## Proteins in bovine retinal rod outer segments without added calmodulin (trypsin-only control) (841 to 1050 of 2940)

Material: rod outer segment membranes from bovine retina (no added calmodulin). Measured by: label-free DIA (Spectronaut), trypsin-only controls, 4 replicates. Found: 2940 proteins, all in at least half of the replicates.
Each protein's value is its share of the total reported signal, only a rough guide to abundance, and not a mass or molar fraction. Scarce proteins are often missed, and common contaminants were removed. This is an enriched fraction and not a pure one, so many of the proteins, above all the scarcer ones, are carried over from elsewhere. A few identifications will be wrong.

* VAT1L Vesicle amine transport protein 1 homolog (T. californica)-like; 0.012%
* A0A3S5ZP76; 0.012%
* CTBP2 C-terminal-binding protein 2; 0.012%
* RAC3 small monomeric GTPase; 0.012%
* DZANK1 Double zinc ribbon and ankyrin repeat domains 1; 0.012%
* STX4 Syntaxin-4; 0.012%, annotated in: cell membrane and cell projection
* RPL27 Large ribosomal subunit protein eL27; 0.012%, annotated in: cytoplasm and cytosol
* SYN1 Synapsin-1; 0.012%
* ACTN4 Alpha-actinin-4; 0.012%, annotated in: nucleus and cytoplasm
* CALU Calumenin; 0.012%
* E1BN34; 0.012%
* RPRD1B Regulation of nuclear pre-mRNA domain-containing protein; 0.012%
* PFKL ATP-dependent 6-phosphofructokinase, liver type; 0.012%, annotated in: cytoplasm
* FASN Fatty acid synthase; 0.012%
* PFN2 Profilin-2; 0.012%, annotated in: cytoplasm and cytoskeleton
* TPPP Tubulin polymerization-promoting protein; 0.012%, annotated in: Golgi and cytoplasm
* RAB6B Ras-related protein Rab-6B; 0.012%, annotated in: Golgi and endoplasmic reticulum
* LAP3 Cytosol aminopeptidase; 0.012%, annotated in: cytoplasm
* CHCHD6 MICOS complex subunit MIC25; 0.012%, annotated in: mitochondrion
* G3X7N7; 0.012%
* FAIM2 Protein lifeguard 2; 0.012%, annotated in: cell membrane and membrane raft
* RD3 RD3 regulator of GUCY2D; 0.012%
* COX7A2L Cytochrome c oxidase subunit 7A2-like, mitochondrial; 0.012%, annotated in: mitochondrion
* SSR1 Translocon-associated protein subunit alpha; 0.011%, annotated in: endoplasmic reticulum
* GFRA1 GDNF family receptor alpha-1; 0.011%
* A0A3Q1LZJ0; 0.011%
* TIMM10 Mitochondrial import inner membrane translocase subunit Tim10; 0.011%, annotated in: mitochondrion
* RPN2 Dolichyl-diphosphooligosaccharide--protein glycosyltransferase subunit 2; 0.011%
* SLC7A10 SLC7A10 protein; 0.011%
* CCT8 T-complex protein 1 subunit theta; 0.011%, annotated in: cytoplasm and cytoskeleton
* NDUFB8 NADH dehydrogenase [ubiquinone] 1 beta subcomplex subunit 8, mitochondrial; 0.011%, annotated in: mitochondrion
* NDUFS7 NADH dehydrogenase [ubiquinone] iron-sulfur protein 7, mitochondrial; 0.011%, annotated in: mitochondrion
* CD82 Tetraspanin; 0.011%
* RPL34 Large ribosomal subunit protein eL34; 0.011%
* CYB5A Cytochrome b5; 0.011%, annotated in: endoplasmic reticulum and microsome membrane
* LRP1 Prolow-density lipoprotein receptor-related protein 1; 0.011%
* HINT3 Adenosine 5'-monophosphoramidase HINT3; 0.011%, annotated in: cytoplasm and nucleus
* MLEC Malectin; 0.011%
* RIDA 2-iminobutanoate/2-iminopropanoate deaminase; 0.011%, annotated in: cytoplasm and nucleus
* SPOCK2 Testican-2; 0.011%
* ADD1 Alpha-adducin; 0.011%
* SLC2A5 Solute carrier family 2, facilitated glucose transporter member 5; 0.011%, annotated in: apical cell membrane and cell membrane
* TMED7 Transmembrane emp24 domain-containing protein 7; 0.011%
* ACRBP Acrosin-binding protein; 0.011%
* IDH2 Isocitrate dehydrogenase [NADP], mitochondrial; 0.011%, annotated in: mitochondrion
* DDX17 RNA helicase; 0.011%
* HSD17B10 3-hydroxyacyl-CoA dehydrogenase type-2; 0.011%, annotated in: mitochondrion
* CNPY2 Canopy 2 homolog (Zebrafish); 0.011%
* EIF4A2 Eukaryotic initiation factor 4A-II; 0.011%
* RPL36 Large ribosomal subunit protein eL36; 0.011%, annotated in: cytoplasm and cytosol
* ADD3 Adducin 3; 0.011%
* BPNT2 Golgi-resident adenosine 3',5'-bisphosphate 3'-phosphatase; 0.011%, annotated in: Golgi
* NNT NAD(P) transhydrogenase, mitochondrial; 0.011%, annotated in: mitochondrion
* LNPK Endoplasmic reticulum junction formation protein lunapark; 0.011%
* AKAP12 A-kinase anchoring protein 12; 0.011%
* MPZL1 Myelin protein zero-like protein 1; 0.011%, annotated in: membrane
* SLC30A1 Solute carrier family 30 member 1; 0.011%
* HINT2 Adenosine 5'-monophosphoramidase HINT2; 0.011%, annotated in: mitochondrion
* CAMK2A calcium/calmodulin-dependent protein kinase; 0.011%
* RPL28 Large ribosomal subunit protein eL28; 0.011%, annotated in: cytoplasm
* KTN1 Kinectin 1; 0.011%
* PLEKHO2 Pleckstrin homology domain-containing family O member 2; 0.011%
* RUFY3 RUN and FYVE domain containing 3; 0.011%
* C2CD2 C2 calcium dependent domain containing 2; 0.011%
* APEX1 DNA repair nuclease/redox regulator APEX1; 0.011%, annotated in: nucleus and nucleolus
* PNKD Probable thioesterase PNKD; 0.011%, annotated in: cell membrane and mitochondrion
* CDH13 Cadherin-13; 0.011%, annotated in: cell membrane and cytoplasm
* SUMO3 Small ubiquitin-related modifier 3; 0.011%, annotated in: cytoplasm and nucleus
* RPS15A Small ribosomal subunit protein uS8; 0.011%, annotated in: cytoplasm and nucleus
* KCNB1 Potassium voltage-gated channel subfamily B member 1; 0.011%
* FAM174A Transmembrane protein 157; 0.011%
* MPDU1 Mannose-P-dolichol utilization defect 1 protein; 0.011%
* PEA15 Astrocytic phosphoprotein PEA-15; 0.011%
* IDH3B Isocitrate dehydrogenase [NAD] subunit beta, mitochondrial; 0.011%, annotated in: mitochondrion
* ARRB1 Beta-arrestin-1; 0.01%, annotated in: cytoplasm and nucleus
* RAB39B Ras-related protein Rab-39B; 0.01%, annotated in: cell membrane and cytoplasmic vesicle membrane
* CAPN1 Calpain-1 catalytic subunit; 0.01%, annotated in: cytoplasm and cell membrane
* PYGB Glycogen phosphorylase, brain form; 0.01%
* SLIRP SRA stem-loop-interacting RNA-binding protein, mitochondrial; 0.01%, annotated in: mitochondrion and nucleus
* PRKACA cAMP-dependent protein kinase catalytic subunit alpha; 0.01%, annotated in: cytoplasm and cell membrane
* CAND1 Cullin-associated NEDD8-dissociated protein 1; 0.01%, annotated in: cytoplasm and nucleus
* FUS RNA-binding protein FUS; 0.01%, annotated in: nucleus
* APOC3 Apolipoprotein C-III; 0.01%, annotated in: secreted
* F1MY81; 0.01%
* PLXNA1 Plexin-A1; 0.01%
* RPS28 Small ribosomal subunit protein eS28; 0.01%, annotated in: cytoplasm and cytosol
* RPS18 Small ribosomal subunit protein uS13; 0.01%, annotated in: cytoplasm
* LRRC57 Leucine-rich repeat-containing protein 57; 0.01%
* QDPR Dihydropteridine reductase; 0.01%
* A0A3Q1LHE1; 0.01%
* MESD LRP chaperone MESD; 0.01%, annotated in: endoplasmic reticulum
* CNTN4 Contactin 4; 0.01%
* CDS2 Phosphatidate cytidylyltransferase 2; 0.01%, annotated in: endoplasmic reticulum
* DCLK1 non-specific serine/threonine protein kinase; 0.01%
* ESPN Espin; 0.01%
* PITPNA Phosphatidylinositol transfer protein alpha isoform; 0.01%, annotated in: cytoplasm and nucleus
* MTDH Metadherin; 0.01%
* GABRA1 Gamma-aminobutyric acid receptor subunit alpha-1; 0.01%, annotated in: postsynaptic cell membrane and cell membrane
* IQSEC3 IQ motif and SEC7 domain-containing protein 3; 0.01%
* DHDH Trans-1,2-dihydrobenzene-1,2-diol dehydrogenase; 0.01%
* PAFAH1B2P68402 Platelet-activating factor acetylhydrolase IB subunit alpha2; 0.01%, annotated in: cytoplasm
* KHSRP Far upstream element-binding protein 2; 0.01%
* CPT1A carnitine O-palmitoyltransferase; 0.01%
* PSMA1 Proteasome subunit alpha type-1; 0.01%, annotated in: cytoplasm and nucleus
* TM9SF3 Transmembrane 9 superfamily member; 0.01%
* MBLAC2 Acyl-coenzyme A thioesterase MBLAC2; 0.01%, annotated in: endoplasmic reticulum and cell membrane
* VAMP1 Vesicle-associated membrane protein 1; 0.01%, annotated in: cytoplasmic vesicle and secretory vesicle
* TXNDC12 Thioredoxin domain-containing protein 12; 0.01%, annotated in: endoplasmic reticulum
* THYN1 Thymocyte nuclear protein 1; 0.0099%
* RAB21 Ras-related protein Rab-21; 0.0099%, annotated in: endoplasmic reticulum and Golgi
* HMGN3 High mobility group nucleosome-binding domain-containing protein 3; 0.0099%, annotated in: nucleus
* PCBP4 Poly(rC)-binding protein 4; 0.0099%, annotated in: cytoplasm
* TMOD2 Tropomodulin 2; 0.0099%
* PRKCD Protein kinase C delta type; 0.0099%
* HIBADH 3-hydroxyisobutyrate dehydrogenase, mitochondrial; 0.0097%, annotated in: mitochondrion
* LPCAT2 Lysophosphatidylcholine acyltransferase 2; 0.0097%
* IST1 IST1 homolog; 0.0097%, annotated in: cytoplasmic vesicle and cytoplasm
* SLC6A6 Sodium- and chloride-dependent taurine transporter; 0.0097%, annotated in: cell membrane
* PC Pyruvate carboxylase, mitochondrial; 0.0097%, annotated in: mitochondrion
* RDH14 Retinol dehydrogenase 14; 0.0097%
* TMBIM1 PP1201 protein; 0.0097%
* SNAP91 Synaptosome associated protein 91; 0.0097%
* PRKAR2B cAMP-dependent protein kinase type II-beta regulatory subunit; 0.0096%, annotated in: cytoplasm and cell membrane
* PAFAH1B1 Platelet-activating factor acetylhydrolase IB subunit alpha; 0.0096%
* HSPA2 Heat shock-related 70 kDa protein 2; 0.0096%
* VTI1B Vesicle transport through interaction with t-SNAREs homolog 1B; 0.0096%, annotated in: early endosome membrane and late endosome membrane
* ACADM Medium-chain specific acyl-CoA dehydrogenase, mitochondrial; 0.0096%, annotated in: mitochondrion
* SLC4A5 Anion exchange protein; 0.0096%
* NAP1L1 Nucleosome assembly protein 1-like 1; 0.0096%, annotated in: nucleus and melanosome
* ANO2 Anoctamin; 0.0096%
* CMTM6 CKLF like MARVEL transmembrane domain containing 6; 0.0096%
* ABHD16A Phosphatidylserine lipase ABHD16A; 0.0096%, annotated in: membrane
* ARL6IP1 ADP-ribosylation factor-like 6 interacting protein 1; 0.0095%
* RPL21 Large ribosomal subunit protein eL21; 0.0095%
* LOC515570 Uncharacterized protein; 0.0095%
* FOLH1 glutamate carboxypeptidase II; 0.0095%
* M6PR Cation-dependent mannose-6-phosphate receptor; 0.0095%, annotated in: lysosome
* ATP6AP2 Renin receptor; 0.0094%, annotated in: endoplasmic reticulum and lysosome
* COA3 Cytochrome c oxidase assembly factor 3 homolog, mitochondrial; 0.0094%, annotated in: mitochondrion
* TOLLIP Toll-interacting protein; 0.0094%, annotated in: cytoplasm and endosome
* ILVBL 2-hydroxyacyl-CoA lyase 2; 0.0094%, annotated in: endoplasmic reticulum
* F1MW33; 0.0094%
* RPLP0 Large ribosomal subunit protein uL10; 0.0094%, annotated in: nucleus and cytoplasm
* B2M Beta-2-microglobulin; 0.0094%, annotated in: secreted
* ARPC1A Actin-related protein 2/3 complex subunit 1A; 0.0094%, annotated in: cytoplasm and cytoskeleton
* TMSB10 Thymosin beta-10; 0.0094%, annotated in: cytoplasm and cytoskeleton
* NDUFB6 NADH dehydrogenase [ubiquinone] 1 beta subcomplex subunit 6; 0.0094%, annotated in: mitochondrion
* TMX2 Thioredoxin-related transmembrane protein 2; 0.0094%, annotated in: endoplasmic reticulum and mitochondrion
* PAFAH1B3 Platelet-activating factor acetylhydrolase IB subunit alpha1; 0.0094%, annotated in: cytoplasm
* APOO MICOS complex subunit MIC26; 0.0094%, annotated in: mitochondrion and secreted
* AGPAT1 1-acyl-sn-glycerol-3-phosphate acyltransferase alpha; 0.0094%, annotated in: endoplasmic reticulum
* RPL37 Large ribosomal subunit protein eL37; 0.0093%, annotated in: cytoplasm
* DDX6 Probable ATP-dependent RNA helicase DDX6; 0.0093%
* GLOD4 Glyoxalase domain-containing protein 4; 0.0093%
* ASRGL1 Isoaspartyl peptidase/L-asparaginase; 0.0093%, annotated in: cytoplasm
* Q3ZC78 UPF0729 protein C18orf32 homolog; 0.0093%, annotated in: endoplasmic reticulum and lipid droplet
* RPS8 Small ribosomal subunit protein eS8; 0.0093%, annotated in: cytoplasm and membrane
* BBS7 Bardet-Biedl syndrome 7; 0.0093%
* SEPTIN5 Septin-5; 0.0093%, annotated in: cytoplasm and cytoskeleton
* BBS2 Bardet-Biedl syndrome 2 protein homolog; 0.0093%
* EPHA3 Ephrin type-A receptor 3; 0.0093%
* gypb Glycophorin B; 0.0092%
* DPP6 A-type potassium channel modulatory protein DPP6; 0.0092%, annotated in: cell membrane
* SLC27A1 Arachidonate--CoA ligase; 0.0092%
* RAD23B UV excision repair protein RAD23 homolog B; 0.0092%, annotated in: nucleus and cytoplasm
* S100A11 Protein S100; 0.0092%
* EEF1A2 Elongation factor 1-alpha 2; 0.0092%, annotated in: endoplasmic reticulum
* CPNE3 Copine-3; 0.0092%
* RPS9 Small ribosomal subunit protein uS4; 0.0092%, annotated in: cytoplasm and nucleus
* TXNDC5 Thioredoxin domain-containing protein 5; 0.0092%
* CERS1 Ceramide synthase 1; 0.0092%
* RRAS2 RAS related 2; 0.0092%
* RPS19 Small ribosomal subunit protein eS19; 0.0091%, annotated in: cytoplasm and nucleus
* ALDH7A1 Alpha-aminoadipic semialdehyde dehydrogenase; 0.0091%
* ACHE Acetylcholinesterase; 0.0091%, annotated in: synapse and secreted
* JAM2 Junctional adhesion molecule B; 0.0091%
* RPL10A Large ribosomal subunit protein uL1; 0.0091%, annotated in: cytoplasm
* F1N0I9; 0.0091%
* RPL15 Large ribosomal subunit protein eL15; 0.0091%, annotated in: cytoplasm
* GCSH Glycine cleavage system H protein, mitochondrial; 0.0091%, annotated in: mitochondrion
* SLC22A8 Solute carrier family 22 member 8; 0.0091%
* PEX14 Peroxisomal membrane protein PEX14; 0.009%
* SRPRB Signal recognition particle receptor subunit beta; 0.009%
* GLIPR2 Golgi-associated plant pathogenesis-related protein 1; 0.009%
* EMC2 ER membrane protein complex subunit 2; 0.009%, annotated in: endoplasmic reticulum
* ACSL3 long-chain-fatty-acid--CoA ligase; 0.009%
* REEP5 Receptor expression-enhancing protein 5; 0.009%, annotated in: endoplasmic reticulum and sarcoplasmic reticulum membrane
* PRKAR2A cAMP-dependent protein kinase type II-alpha regulatory subunit; 0.0089%, annotated in: cytoplasm and cell membrane
* STMN1 Stathmin; 0.0089%, annotated in: cytoplasm and cytoskeleton
* CAMKV CaM kinase-like vesicle-associated protein; 0.0089%
* MEGF9 Multiple epidermal growth factor-like domains protein 9; 0.0089%
* WBP2 WW domain binding protein 2; 0.0089%
* HSDL2 Hydroxysteroid dehydrogenase-like protein 2; 0.0089%, annotated in: peroxisome and mitochondrion
* HMGN2 Non-histone chromosomal protein HMG-17; 0.0089%, annotated in: nucleus and cytoplasm
* RPS16 Small ribosomal subunit protein uS9; 0.0089%, annotated in: cytoplasm and nucleus
* LANCL1 Glutathione S-transferase LANCL1; 0.0089%, annotated in: cytoplasm and cell membrane
* MICOS13 MICOS complex subunit MIC13; 0.0088%
* PSMA7 Proteasome subunit alpha type-7; 0.0088%, annotated in: cytoplasm and nucleus
* ACOT11 Acyl-coenzyme A thioesterase 11; 0.0088%
* S100A2 Protein S100-A2; 0.0088%
* LRRC8A Volume-regulated anion channel subunit LRRC8A; 0.0088%
* PIP4P1 Phosphatidylinositol-4,5-bisphosphate 4-phosphatase; 0.0088%
* A0A3Q1LU84; 0.0087%
* ATP6V1C2 V-type proton ATPase subunit C; 0.0087%
* AMPH Amphiphysin; 0.0087%
* GPD2 Glycerol-3-phosphate dehydrogenase, mitochondrial; 0.0087%, annotated in: mitochondrion
* NME2 Nucleoside diphosphate kinase B; 0.0087%, annotated in: cytoplasm and cell projection
* PDXP Chronophin; 0.0087%, annotated in: cytoplasm and cytosol
* ALDH2 Aldehyde dehydrogenase, mitochondrial; 0.0087%, annotated in: mitochondrion
* MTCH2 Mitochondrial carrier homolog 2; 0.0086%, annotated in: mitochondrion